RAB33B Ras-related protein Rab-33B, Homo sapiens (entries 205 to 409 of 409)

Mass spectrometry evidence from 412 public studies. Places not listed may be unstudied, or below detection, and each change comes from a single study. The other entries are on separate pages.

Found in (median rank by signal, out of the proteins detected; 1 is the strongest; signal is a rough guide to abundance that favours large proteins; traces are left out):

- HAP1 cells; no. 3900 of 7100 (7 studies, 150 to 5600)
- SK-N-BE(2) cells; no. 4000 of 7600 (1 study)
- placenta barrier model; no. 3900 of 7000 (1 study)
- exocrine pancreas parenchyma; no. 3600 of 5900 (1 study)
- MCF7 and T47D cells; no. 4000 of 7400 (1 study)
- prefrontal cortex; no. 4300 of 8500 (1 study)
- embryoid bodies; no. 4600 of 9500 (1 study)
- SNU-423 cells; no. 3800 of 6600 (1 study)
- iPSC-derived cardiomyocytes; no. 4400 of 8800 (2 studies, 4000 to 4900)
- pleura; no. 3500 of 5500 (1 study)
- Hep3B2.1-7 cells; no. 3900 of 6600 (1 study)
- LPS141 cells; no. 3900 of 6600 (1 study)
- EGI-1 cells; no. 3600 of 5800 (1 study)
- pluripotent stem cells; no. 3600 of 5600 (1 study)
- pancreatic neuroendocrine neoplasm; no. 4000 of 7000 (1 study)
- U2OS cells; no. 4400 of 8000 (5 studies, 620 to 5400)
- MCF10A cells; no. 4200 of 7300 (4 studies, 3400 to 5100)
- transplanted colon organoids; no. 4000 of 6700 (1 study)
- 1BR3-hTERT cells; no. 4200 of 7400 (1 study)
- SW1463 cells; no. 4600 of 8600 (1 study)
- valve interstitial cells; no. 4300 of 7600 (1 study)
- iPSC-derived retinal pigment epithelium; no. 4300 of 7600 (1 study)
- MCF-7 cells; no. 4200 of 7000 (14 studies, middle half 2900 to 4700)
- bone marrow mesenchymal stem cells; no. 4200 of 7100 (1 study)
- tumor; no. 4000 of 6200 (1 study)
- HFFF-TERT fibroblasts (Homo sapiens with Human betaherpesvirus 5); no. 4400 of 7800 (1 study)
- induced pluripotent stem cells; no. 4500 of 7800 (9 studies, middle half 3000 to 4900)
- BT-549 cells; no. 4300 of 7200 (2 studies, 4000 to 4600)
- 1321N1 cells; no. 5300 of 11000 (1 study)
- pancreatic stroma; no. 3700 of 5300 (1 study)
- RC-K8 cells; no. 4500 of 7800 (1 study)
- ovarian clear cell carcinoma cells; no. 4000 of 6100 (1 study)
- embryonic stem cells; no. 4400 of 7200 (3 studies, 2700 to 6100)
- K562 cells; no. 4500 of 7600 (4 studies, 1100 to 5400)
- colon organoids; no. 4500 of 7400 (1 study)
- iPSC-derived neuronal cells; no. 4500 of 7600 (1 study)
- lung; no. 4400 of 7300 (4 studies, 380 to 6300)
- retinal pigment epithelium; no. 4400 of 7100 (1 study)
- T-ALL cells; no. 4500 of 7500 (1 study)
- Hs 578T cells; no. 4000 of 5800 (1 study)
- Ewing sarcoma cells; no. 4500 of 7300 (1 study)
- HFFF2 cells (Homo sapiens with Human betaherpesvirus 5); no. 4400 of 6800 (1 study)
- kidney tubular epithelial cells; no. 5100 of 9200 (1 study)
- osteosarcoma cells; no. 4500 of 7100 (1 study)
- Ishikawa cells; no. 4400 of 6800 (1 study)
- leukemic stem/progenitor cells; no. 4700 of 7800 (1 study)
- Huh7 cells (Homo sapiens with Severe acute respiratory syndrome coronavirus 2); no. 4700 of 7600 (1 study)
- giant cell tumor of bone cells; no. 4500 of 7000 (1 study)
- LS1034 cells; no. 4800 of 7900 (1 study)
- HCT116 cells; no. 4600 of 7400 (9 studies, middle half 3800 to 5200)
- A549 cells; no. 4800 of 7900 (9 studies, middle half 1400 to 5400)
- iPSC-derived astrocytes (Homo sapiens with JC polyomavirus); no. 4800 of 7600 (1 study)
- Calu-3 cells (Homo sapiens with Severe acute respiratory syndrome coronavirus 2); no. 4800 of 7500 (2 studies, 4500 to 5100)
- mesangial cells; no. 4600 of 6800 (1 study)
- NALM-6 cells; no. 5000 of 8100 (1 study)
- HMy2.C1R cells; no. 4900 of 7700 (1 study)
- AML cells; no. 4500 of 6600 (1 study)
- fibroblasts (Homo sapiens with Murine respirovirus); no. 4800 of 7300 (1 study)
- MDA-MB-468 cells; no. 5900 of 11000 (1 study)
- trophectoderm-like cells; no. 5300 of 8600 (1 study)
- LM2 cells; no. 4800 of 7100 (1 study)
- HT-1080 cells; no. 5300 of 8500 (2 studies, 5200 to 5300)
- Calu-3 cells; no. 4900 of 7400 (1 study)
- fibroblasts (Homo sapiens with Human betaherpesvirus 5); no. 4700 of 6900 (1 study)
- BT-20 cells; no. 5200 of 8100 (1 study)
- Huh7 cells (Homo sapiens with MERS coronavirus); no. 4800 of 6900 (1 study)
- glioma stem cells; no. 5300 of 8500 (2 studies, 4600 to 6100)
- SU.86.86 cells; no. 5100 of 7900 (1 study)
- metastatic pancreatic ductal adenocarcinoma tumor; no. 4800 of 7000 (1 study)
- SNU-C5 cells (Homo sapiens with Escherichia coli); no. 5600 of 9100 (1 study)
- COR-L24 cells; no. 5400 of 8500 (1 study)
- TT cells; no. 5300 of 8100 (1 study)
- SNU-C5 cells; no. 5300 of 8000 (1 study)
- Caco-2 cells; no. 5100 of 7400 (1 study)
- 293T cells; no. 5200 of 7600 (1 study)
- HT-29 cells; no. 5700 of 9100 (3 studies, 3700 to 5700)
- 293T cells (Homo sapiens with Severe acute respiratory syndrome coronavirus 2); no. 5300 of 7600 (1 study)
- pancreatic tumor; no. 5300 of 7600 (1 study)
- HEK293 Flp-In cells; no. 5600 of 8400 (1 study)
- PANC-1 cells; no. 5400 of 7800 (3 studies, 3000 to 5700)
- OCI-Ly1 cells; no. 5500 of 7900 (1 study)
- MEL202 R625G-DEG cells; no. 5500 of 7900 (1 study)
- KYSE-270 cells; no. 5700 of 8300 (1 study)
- PSN1 cells; no. 6100 of 8900 (1 study)
- SK-MEL-28 cells; no. 7100 of 11000 (1 study)

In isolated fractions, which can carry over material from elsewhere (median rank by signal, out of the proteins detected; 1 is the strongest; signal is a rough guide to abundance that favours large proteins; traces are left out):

- foreskin fibroblasts, cytoplasm; no. 120 of 5900 (1 study)
- foreskin fibroblasts, nucleus; no. 290 of 4500 (1 study)
- HIPEC cells, extracellular vesicles; no. 210 of 2200 (1 study)
- NCCIT cells, membranes; no. 280 of 3400 (1 study)
- HEK293F cells, cytoplasm; no. 360 of 5700 (1 study)
- HIPEC cells, extracellular vesicles (Homo sapiens with Human betaherpesvirus 5); no. 260 of 2300 (1 study)
- lung, extracellular vesicles; no. 340 of 1800 (1 study)
- HEK293T cells, REEP5-positive ER membrane vesicles; no. 480 of 3700 (1 study)
- kidney tubulointerstitium, cellular fraction; no. 400 of 2000 (1 study)
- A549 cells, late endosomes (Homo sapiens with Influenza A virus); no. 910 of 7200 (1 study)
- NBL-S cells, plasma membrane; no. 780 of 4800 (1 study)
- brain white matter, myelin; no. 790 of 4600 (1 study)
- glioblastoma cells, mitochondria-associated membranes; no. 1000 of 7500 (1 study)
- A549 cells, early endosomes (Homo sapiens with Influenza A virus); no. 1000 of 7400 (1 study)
- HEK293 cells, chromatin; no. 840 of 4500 (1 study)
- BLaER1 cells, chromatin; no. 870 of 4800 (1 study)
- EBV B lymphoblastoid cells, cell surface; no. 780 of 2700 (1 study)
- IMR-90 cells, soluble fraction; no. 1300 of 7100 (1 study)
- SH-SY5Y cells, plasma membrane; no. 1100 of 4600 (1 study)
- IMR-90 cells, insoluble fraction; no. 1600 of 7300 (1 study)
- HEK293T cells, microsomes; no. 1600 of 6400 (1 study)
- neuroblastoma xenograft, plasma membrane; no. 1300 of 4500 (1 study)

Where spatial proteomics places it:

- plasma membrane (UniProt gives Golgi and preautophagosomal structure membrane); U2OS cells, liver
- Golgi apparatus, including endosome and lysosome; MCF7 cells, U251 cells
- endoplasmic reticulum; SGBS adipocytes

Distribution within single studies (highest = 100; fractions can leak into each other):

- endometrium cancer cell lines 100, bone cancer cell lines 98, autonomic ganglia cancer cell lines 88, ovary cancer cell lines 82, down to haematopoietic and lymphoid cancer cell lines 45
- hepatocytes 100, Kupffer cells 57, hepatic stellate cells 16, liver sinusoidal endothelial cells 11
- EBV B lymphoblastoid cells cell surface 100, BEL-1 cells cell surface 66, KOPN-8 cells cell surface 65
- adipocytes 100, white adipose tissue 54, stromal vascular fraction 47
- Huh7 cells 100, HLF cells 85, SNU-387 cells 61, PLC/PRF/5 cells 60, down to HuH-1 cells 14
- MCF7 cells 100, Jurkat cells 68, NCI-H1975 cells 65, LPS141 cells 65, down to NCI-H2030 cells 48
- Huh7 cells 100, HLF cells 84, SNU-387 cells 60, PLC/PRF/5 cells 59, down to HuH-1 cells 14
- NIH:OVCAR-3 cells 100, CaOV3 cells 91, KURAMOCHI cells 89, SK-OV-3 cells 89, down to ES-2 cells 47
- fractions of HEK293T cells: REEP5-positive ER membrane vesicles 100, microsomes 27, whole 13
- fractions of HEK293T cells: SEC61b-positive ER membrane vesicles 100, microsomes 50, whole 30
- fractions of MDA-MB-231 cells: small extracellular vesicles 100, blebbisomes 36, large extracellular vesicles 35, motile vesicles 31

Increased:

- human A549-ACE2 cells | DZNep vs vehicle, SARS-CoV infected | 1.9x (n=4)
- differentiated polarized monolayers of human ARPE-19 cells | LPS (24 h) vs untreated | 1.3x (n=3)
- human ASC/TERT1 adipose-derived mesenchymal stem cells carrying an empty vector | osteogenic induction for 14 days vs growth medium (day 0), mock control cells | 1.9x (n=3)
- primary human coronary artery endothelial cells cultured for 7 days | 1% O2 vs 20% O2 for 7 days | 1.9x (n=5)
- 10-week cortical organoids differentiated from human induced pluripotent stem cells vs human induced pluripotent stem cells (UCLiOO017-A-1 line) | cortical organoids (IDMA medium) vs undifferentiated iPSCs | 2.8x (n=3)
- 10-week cortical organoids differentiated from human induced pluripotent stem cells vs human induced pluripotent stem cells (UCLiOO017-A-1 line) | cortical organoids (BrainPhys medium) vs undifferentiated iPSCs | 2.5x (n=3)
- cultured human cells (FamC set) | Torin plus ATR inhibitor vs Torin alone | 1.5x (n=4)
- normal human dermal fibroblasts cultured in vitro | conversion into adipocyte-like cells vs non-converted fibroblasts | 6x (n=6)
- adipocytes differentiated in culture from stromal vascular fraction cells of human subcutaneous adipose tissue | rosiglitazone vs solvent control | 2.4x (n=7)
- frontal cortex tissue homogenates from human donors | cerebral amyloid angiopathy vs non-demented controls (Braak 0-3) | 1.5x (n=5)
- patient-derived GNS166 glioma stem cells cultured as adherent neural stem cell cultures | 5 µM FRB44 vs untreated | 2.1x (n=4)
- patient-derived GNS166 glioma stem cells cultured as adherent neural stem cell cultures | 5 µM FRB56 vs untreated | 1.8x (n=4)
- human HCT-116 colon cancer cells | CB039 (24 h) vs DMSO | 1.6x (n=4)
- human HEK293 wild-type cells | hypoxia (1% O2, 1 week) vs normoxia (21% O2) | 1.7x (n=3)
- human HEK293T cells | chronic heat stress 39 °C for 4 days vs 37 °C, Hsp90α knockout | 1.6x (n=3)
- human HMC3 microglial cells | narciclasine (24 h) vs DMSO | 1.8x (n=3)
- human HMC3 microglial cells | Torin2 (24 h) vs DMSO | 1.8x (n=3)
- induced hepatocytes differentiated from human iPSCs in culture vs human induced pluripotent stem cells | induced hepatocytes vs iPSCs, both control | 2.1x (n=5)
- human hiPSC-derived Ngn2-induced neurons vs human hiPSCs | Ngn2-induced neurons (18 days) vs hiPSCs | 2.2x (n=2)
- human iPSC-derived cells carrying doxycycline-inducible NGN2, cultured feeder-free | day 7 of neuronal induction vs undifferentiated iPSCs | 2.5x (n=3)
- human iPSC-derived cells carrying doxycycline-inducible NGN2, cultured feeder-free | day 14 of neuronal induction vs undifferentiated iPSCs | 2.8x (n=3)
- human KOLF2.1J iPSCs differentiated into neurons in culture | day 10 of neuronal differentiation vs undifferentiated iPSCs | 2.3x (n=5)
- human KOLF2.1J iPSCs differentiated into neurons in culture | day 14 of neuronal differentiation vs undifferentiated iPSCs | 3.5x (n=5)
- human KOLF2.1J iPSCs differentiated into neurons in culture | day 21 of neuronal differentiation vs undifferentiated iPSCs | 2.9x (n=5)
- human KOLF2.1J iPSCs differentiated into neurons in culture | day 28 of neuronal differentiation vs undifferentiated iPSCs | 3.9x (n=5)
- human Ff-I01 iPSCs differentiated into hepatocyte-like cells in 2D culture | day 4 of differentiation vs day 0 iPSCs | 1.9x (n=2)
- human Ff-I01 iPSCs differentiated into hepatocyte-like cells in 2D culture | day 7 of differentiation vs day 0 iPSCs | 2.2x (n=3)
- human Ff-I01 iPSCs differentiated into hepatocyte-like cells in 2D culture | day 9 of differentiation vs day 0 iPSCs | 1.9x (n=3)
- human Ff-I01 iPSCs differentiated into hepatocyte-like cells in 2D culture | day 11 of differentiation vs day 0 iPSCs | 2.2x (n=3); this study has 3 more such comparisons
- human K562 leukemia cells | CDS2 knockout vs control sgRNA | 1.6x (n=4)
- lysosomes isolated by Lyso-IP from human K562 CRISPRi cells (total lysosomal extract) | MYLIP knockdown vs non-targeting control | 1.7x (n=3)
- lysosomes isolated by Lyso-IP from human K562 CRISPRi cells (total lysosomal extract) | ATP6V1E1 knockdown vs non-targeting control | 1.6x (n=3)
- human MCF7 breast cancer cells | long-term estrogen-deprived (LTED) vs parental, both serum-starved and unstimulated | 1.5x (n=3)
- human MCF7 breast cancer cells | long-term estrogen-deprived (LTED) cells in their own estrogen-free medium vs parental cells in normal medium | 1.6x (n=3)
- human MCF7 breast cancer cells | long-term estrogen deprivation vs parental regular medium | 1.8x (n=3)
- human MP41 uveal melanoma cells expressing Cas9 with a doxycycline-inducible CDS2 sgRNA | doxycycline-induced CDS2 knockout vs DMSO vehicle | 1.3x (n=3)
- human OMM2.5 uveal melanoma cells expressing Cas9 with a doxycycline-inducible CDS2 sgRNA | doxycycline-induced CDS2 knockout vs DMSO vehicle | 1.8x (n=3)
- human pancreatic ductal adenocarcinoma cells | sotorasib plus JWJ-01-306 vs sotorasib alone (3 days) | 1.7x (n=3)
- human pancreatic ductal adenocarcinoma cells | JWJ-01-306 (5 days) vs DMSO | 2.3x (n=3)
- human pancreatic ductal adenocarcinoma cells | sotorasib plus JWJ-01-306 vs sotorasib alone (5 days) | 2x (n=3)
- human ReNcell neural stem cells differentiated into neurons | day 8 vs day 0 of neuronal induction, 2D culture | 1.5x (n=2)
- human ReNcell neural stem cells differentiated into neurons | day 3 vs day 0 of neuronal induction, 3D culture | 1.4x (n=2)
- human ReNcell neural stem cells differentiated into neurons | day 8 vs day 0 of neuronal induction, 3D culture | 1.5x (n=2)
- human ReNcell neural stem cells differentiated into neurons | day 18 vs day 0 of neuronal induction, 3D culture | 1.5x (n=2)
- human SEM B-cell acute lymphoblastic leukemia cells carrying an auxin-inducible degron on CTCF | CTCF degradation by IAA (48 h) vs untreated | 1.9x (n=3)
- human SH-SY5Y neuroblastoma cells | differentiated vs undifferentiated, wild type | 1.5x (n=3)
- human U1 promonocytic cells latently infected with HIV-1 | DON vs untreated | 1.6x (n=3)
- human U1 promonocytic cells latently infected with HIV-1 | DON plus prostratin vs untreated | 1.7x (n=3)
- human U937 promonocytic cells | DON vs untreated | 1.4x (n=3)

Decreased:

- chromatin fraction of human BLaER1 cells | 6 h after induction vs uninduced, both DMSO vehicle | quantified only in 0 h DMSO (n=3)
- cultured human cells (FamC set) | Torin vs DMSO | 1.4x (n=4)
- embryoid bodies differentiated from human hi12 iPSCs vs human hi12 induced pluripotent stem cells | embryoid bodies vs iPSCs | 1.5x (n=3)
- human HCC827 lung adenocarcinoma cells | gefitinib-resistant HCC827/GR vs parental HCC827 | 1.6x (n=3)
- human HCCLM3 hepatocellular carcinoma cells | TGFB1 (10 ng/mL, 48 h) vs untreated | 1.6x (n=3)
- H9 human embryonic stem cells differentiating into induced neurons by NGN2 induction | day 4 vs day 0 of neuronal differentiation | 1.6x (n=2)
- H9 human embryonic stem cells differentiating into induced neurons by NGN2 induction | day 6 vs day 0 of neuronal differentiation | 1.6x (n=2)
- liver tissue from patients with hepatocellular carcinoma | hepatocellular carcinoma tumor vs adjacent non-tumor tissue | 1.8x (n=124)
- formalin-fixed paraffin-embedded liver tissue from patients with hepatocellular carcinoma | lymphocyte-rich hepatocellular carcinoma vs adjacent normal tissue | 1.8x (n=13)
- human RPE1 cells arrested in G1 with palbociclib | enlarged cells vs contact-inhibited cells, both in palbociclib for 6 days | 1.4x (n=3)
- human SW620 colorectal adenocarcinoma cells vs human SW480 colorectal adenocarcinoma cells | SW620 vs SW480 cells | 1.4x (n=3)
- formalin-fixed paraffin-embedded testis biopsies from men with azoospermia | hypospermatogenesis vs obstructive azoospermia with normal spermatogenesis | 1.6x (n=9)
- formalin-fixed paraffin-embedded testis biopsies from men with azoospermia | Sertoli cell only syndrome vs obstructive azoospermia with normal spermatogenesis | 2.5x (n=9)

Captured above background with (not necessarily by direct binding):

- streptavidin pull-downs of mitochondrial fractions from human cultured cells expressing TurboID (BF) fusions | NDUFA9 pull-down vs mitochondrial-targeted control, empty vector, DMSO | 2.1x (n=3)
- anti-FLAG pull-downs from mitochondria of human HEK293T cells | TOMM22-FLAG pull-down vs empty vector pull-down, both after tBu-PhoX crosslinking | quantified only in TOMM22-FLAG crosslinked (n=5)
- streptavidin pull-downs from human cells with doxycycline-induced NRAS Q61R expression after 14 days of senescence induction | 673A-Ald probe pull-down vs DMSO no-probe control | 2.4x (n=4)

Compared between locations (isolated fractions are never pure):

- Homo sapiens | primary adipocytes vs stromal vascular fraction | 2.1x higher (n=7)
- Homo sapiens | blood outgrowth endothelial cells vs umbilical vein endothelial cells, both untreated | 2.1x higher (n=3)
- extracellular vesicles isolated by density gradient from postmortem brain tissue of individuals with Alzheimer's disease | density fraction 7 (mitochondria-enriched EVs) vs fraction 4 (endo-lysosomal-enriched EVs) | 1.9x lower (n=8)
- extracellular vesicles isolated by density gradient from postmortem brain tissue of individuals with Alzheimer's disease | density fraction 8 vs fraction 1 | 3.8x lower (n=5)
- archival FFPE triple-negative breast cancer tissue, laser-microdissected cellular neighborhoods | immune-enriched vs tumor-enriched cellular neighborhood | 1.7x higher (n=4)
- Homo sapiens CD4+ T cells | membrane/organelle fraction vs cytosol, resting cells | 2.7x higher (n=3)
- Homo sapiens | cultured fibroblasts vs cultured keratinocytes | 3.6x lower (n=5)
- Homo sapiens | immortalized HCMEC/D3 cells vs primary HBMVEC | 2.5x lower (n=3)
- human HEK293T cells expressing cleavable epitope-tagged REEP5 | microsomes vs cell lysate | 1.9x higher (n=3)
- human HEK293T cells expressing cleavable epitope-tagged SEC61b | microsomes vs cell lysate | 1.6x higher (n=3)
- Homo sapiens | hepatic stellate cells vs hepatocytes | 6x lower (n=3)
- Homo sapiens | HLE cells vs PH5CH hepatocytes | 1.8x higher (n=3)
- Homo sapiens | liver sinusoidal endothelial cells vs hepatocytes | 8.5x lower (n=3)
- Homo sapiens | MCF-7 vs HEK293 cells | 2.1x higher (n=3)
- extracellular vesicles from human MDA-MB-231 breast cancer cells | MoVes vs small EVs | 3.1x lower (n=3)
- Homo sapiens | monocytes vs CD8+ T cells | 1.5x higher (n=4)
- Homo sapiens cell surface | RS4;11 B-ALL cells vs EBV B lymphoblastoid cells | quantified only in EBV B cells (n=3)

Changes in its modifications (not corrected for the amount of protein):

- S98 phosphorylation (Q9H082): human DLD-1 cells | 10% serum (10 min) vs untreated | 2.4x higher (n=4)
- S98 phosphorylation (Q9H082): human SU-DHL-4 cells | additional 10% serum (10 min) vs untreated | 3.3x higher (n=4)